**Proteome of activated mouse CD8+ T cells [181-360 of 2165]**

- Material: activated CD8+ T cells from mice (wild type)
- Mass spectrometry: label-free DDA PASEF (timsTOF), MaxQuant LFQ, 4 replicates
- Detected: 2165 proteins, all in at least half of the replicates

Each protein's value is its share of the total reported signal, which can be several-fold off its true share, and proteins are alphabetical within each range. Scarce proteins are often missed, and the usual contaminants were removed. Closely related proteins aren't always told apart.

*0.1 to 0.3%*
gene,protein name
Anp32b,Acidic leucine-rich nuclear phosphoprotein 32 family member B
Cbx3,Chromobox protein homolog 3
Clic1,Chloride intracellular channel protein 1
Ddx39b,Spliceosome RNA helicase Ddx39b
Dock8,Dedicator of cytokinesis protein 8
Ero1a,ERO1-like protein alpha
Fus,RNA-binding protein FUS
Got2,"Aspartate aminotransferase, mitochondrial"
Hmgb2,High mobility group protein B2
Pcbp2,Poly(rC)-binding protein 2
Prdx4,Peroxiredoxin-4
Rpl28,Large ribosomal subunit protein eL28
Rpl8,Large ribosomal subunit protein uL2
Rps10,Small ribosomal subunit protein eS10
Rps17,Small ribosomal subunit protein eS17
Slc25a3,Solute carrier family 25 member 3
Sub1,Activated RNA polymerase II transcriptional coactivator p15
Tagln2,Transgelin-2

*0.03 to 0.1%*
gene,description
Aco2,"Aconitate hydratase, mitochondrial"
Actn4,Alpha-actinin-4
Actr2,Actin-related protein 2
Actr3,Actin-related protein 3
Afg2a,ATPase family gene 2 protein homolog A
Ahcy,Adenosylhomocysteinase
Ak2,"Adenylate kinase 2, mitochondrial"
Akr1b1,Aldo-keto reductase family 1 member B1
Alyref,THO complex subunit 4
Anp32e,Acidic leucine-rich nuclear phosphoprotein 32 family member E
Anxa2,Annexin A2
Anxa6,Annexin A6
Aprt,Adenine phosphoribosyltransferase
Arf3/Arf1/Arf2,ADP-ribosylation factor 3
Arpc4,Actin-related protein 2/3 complex subunit 4
Atic,Bifunctional purine biosynthesis protein ATIC
Atp1a1,Sodium/potassium-transporting ATPase subunit alpha-1
Atp1b3,Sodium/potassium-transporting ATPase subunit beta-3
Atp5f1c,"ATP synthase F(1) complex subunit gamma, mitochondrial"
Atp5mf,"ATP synthase F(0) complex subunit f, mitochondrial"
Atp5mg,"ATP synthase F(0) complex subunit g, mitochondrial"
Bsg,Basigin
Btf3,Transcription factor BTF3
Cacybp,Calcyclin-binding protein
Cap1,Adenylyl cyclase-associated protein 1
Capza1,F-actin-capping protein subunit alpha-1
Capza2,F-actin-capping protein subunit alpha-2
Capzb,F-actin-capping protein subunit beta
Clns1a,Methylosome subunit pICln
Cox4i1,"Cytochrome c oxidase subunit 4 isoform 1, mitochondrial"
Cs,"Citrate synthase, mitochondrial"
Dars1,"Aspartate--tRNA ligase, cytoplasmic"
Ddx21,Nucleolar RNA helicase 2
Ddx3x/D1Pas1,ATP-dependent RNA helicase DDX3X
Dek,Protein DEK
Eif2s1,Eukaryotic translation initiation factor 2 subunit 1
Eif2s3x,"Eukaryotic translation initiation factor 2 subunit 3, X-linked"
Eif3b,Eukaryotic translation initiation factor 3 subunit B
Eif3f,Eukaryotic translation initiation factor 3 subunit F
Eif3m,Eukaryotic translation initiation factor 3 subunit M
Eif4a3,Eukaryotic initiation factor 4A-III
Eif5b,Eukaryotic translation initiation factor 5B
Elavl1,ELAV-like protein 1
Ewsr1,RNA-binding protein EWS
Ezr,Ezrin
Fbl,rRNA 2'-O-methyltransferase fibrillarin
Fh,"Fumarate hydratase, mitochondrial"
Fkbp4,Peptidyl-prolyl cis-trans isomerase FKBP4
Galk1,Galactokinase
Gars1,Glycine--tRNA ligase
Gdi2,Rab GDP dissociation inhibitor beta
Gnai2,Guanine nucleotide-binding protein G(i) subunit alpha-2
Gnb2,Guanine nucleotide-binding protein G(I)/G(S)/G(T) subunit beta-2
Gstp1/Gstp2,Glutathione S-transferase P 1
H2-D1/H2-L,"H-2 class I histocompatibility antigen, D-B alpha chain"
H2-K1,"H-2 class I histocompatibility antigen, K-B alpha chain"
H2az2/H2az1,Histone H2A.V
Hdac1,Histone deacetylase 1
Hdgf,Hepatoma-derived growth factor
Hnrnpa0,Heterogeneous nuclear ribonucleoprotein A0
Hprt1,Hypoxanthine-guanine phosphoribosyltransferase
Idi1,Isopentenyl-diphosphate Delta-isomerase 1
Impdh2,Inosine-5'-monophosphate dehydrogenase 2
Ipo5,Importin-5
Kpnb1,Importin subunit beta-1
Lgals1,Galectin-1
Mad2l1,Mitotic spindle assembly checkpoint protein MAD2A
Mcm3,DNA replication licensing factor MCM3
Mcm6,DNA replication licensing factor MCM6
Mtco2,Cytochrome c oxidase subunit 2
Mthfd1l,"Monofunctional C1-tetrahydrofolate synthase, mitochondrial"
Mybbp1a,Myb-binding protein 1A
Myh9,Myosin-9
Myl12b/Myl9,Myosin regulatory light chain 12B
Myl6,Myosin light polypeptide 6
Nars1,"Asparagine--tRNA ligase, cytoplasmic"
Nme1,Nucleoside diphosphate kinase A
Paics,Bifunctional phosphoribosylaminoimidazole carboxylase/phosphoribosylaminoimidazole succinocarboxamide synthetase
Pdia6,Protein disulfide-isomerase A6
Pebp1,Phosphatidylethanolamine-binding protein 1
Pgd,"6-phosphogluconate dehydrogenase, decarboxylating"
Phb1,Prohibitin 1
Phb2,Prohibitin-2
Ppa1,Inorganic pyrophosphatase
Ppp1ca,Serine/threonine-protein phosphatase PP1-alpha catalytic subunit
Ppp2ca,Serine/threonine-protein phosphatase 2A catalytic subunit alpha isoform
Ppp2r1a,Serine/threonine-protein phosphatase 2A 65 kDa regulatory subunit A alpha isoform
Ppp2r5c,Serine/threonine-protein phosphatase 2A 56 kDa regulatory subunit gamma isoform
Prmt1,Protein arginine N-methyltransferase 1
Psat1,Phosphoserine aminotransferase
Psma1,Proteasome subunit alpha type-1
Psma2,Proteasome subunit alpha type-2
Psma3,Proteasome subunit alpha type-3
Psma4,Proteasome subunit alpha type-4
Psma5,Proteasome subunit alpha type-5
Psma6,Proteasome subunit alpha type-6
Psma7,Proteasome subunit alpha type-7
Psmb1,Proteasome subunit beta type-1
Psmb3,Proteasome subunit beta type-3
Psmb4,Proteasome subunit beta type-4
Psmb8,Proteasome subunit beta type-8
Psmd4,26S proteasome non-ATPase regulatory subunit 4
Psme2,Proteasome activator complex subunit 2
Ptbp1,Polypyrimidine tract-binding protein 1
Rab1a,Ras-related protein Rab-1A
Rab6a,Ras-related protein Rab-6A
Rac2,Ras-related C3 botulinum toxin substrate 2
Rbbp7,Histone-binding protein RBBP7
Rbm3,RNA-binding protein 3
Rbm8a,RNA-binding protein 8A
Rbmxl1/Rbmx,"RNA binding motif protein, X-linked-like-1"
Rcc2,Protein RCC2
Rnps1,RNA-binding protein with serine-rich domain 1
Rpl29,Large ribosomal subunit protein eL29
Rpl32,Large ribosomal subunit protein eL32
Rpl34,Large ribosomal subunit protein eL34
Rpl35a,Large ribosomal subunit protein eL33
Rpl36,Large ribosomal subunit protein eL36
Rpl38,Large ribosomal subunit protein eL38
Rplp1,Large ribosomal subunit protein P1
Rpn1,Dolichyl-diphosphooligosaccharide--protein glycosyltransferase subunit 1
Rps12,Small ribosomal subunit protein eS12
Rps15,Small ribosomal subunit protein uS19
Rps20,Small ribosomal subunit protein uS10
Rps29,Small ribosomal subunit protein uS14
Rrm1,Ribonucleoside-diphosphate reductase large subunit
Ruvbl1,RuvB-like 1
Ruvbl2,RuvB-like 2
Sars1,"Serine--tRNA ligase, cytoplasmic"
Septin1,Septin-1
Serbp1,SERPINE1 mRNA-binding protein 1
Sfpq,"Splicing factor, proline- and glutamine-rich"
Slc2a3,"Solute carrier family 2, facilitated glucose transporter member 3"
Slc3a2,Amino acid transporter heavy chain SLC3A2
Snd1,Staphylococcal nuclease domain-containing protein 1
Snrpa,U1 small nuclear ribonucleoprotein A
Snrpb/Snrpn,Small nuclear ribonucleoprotein-associated protein B
Snrpd2,Small nuclear ribonucleoprotein Sm D2
Snrpd3,Small nuclear ribonucleoprotein Sm D3
Snu13,NHP2-like protein 1
Spata16,Spermatogenesis-associated protein 16
Srm,Spermidine synthase
Srsf1,Serine/arginine-rich splicing factor 1
Srsf6,Serine/arginine-rich splicing factor 6
St13,Hsc70-interacting protein
Stat1,Signal transducer and activator of transcription 1
Syncrip,Heterogeneous nuclear ribonucleoprotein Q
Tardbp,TAR DNA-binding protein 43
Tnfrsf18,Tumor necrosis factor receptor superfamily member 18
Tpt1,Translationally-controlled tumor protein
Tra2b,Transformer-2 protein homolog beta
Trim28,Transcription intermediary factor 1-beta
Tufm,"Elongation factor Tu, mitochondrial"
Ube2i,SUMO-conjugating enzyme UBC9
Vdac2,Non-selective voltage-gated ion channel VDAC2
Vdac3,Non-selective voltage-gated ion channel VDAC3
Vim,Vimentin
Wdr1,WD repeat-containing protein 1
Ywhab,14-3-3 protein beta/alpha
Ywhag,14-3-3 protein gamma
Ywhah,14-3-3 protein eta
Ywhaq,14-3-3 protein theta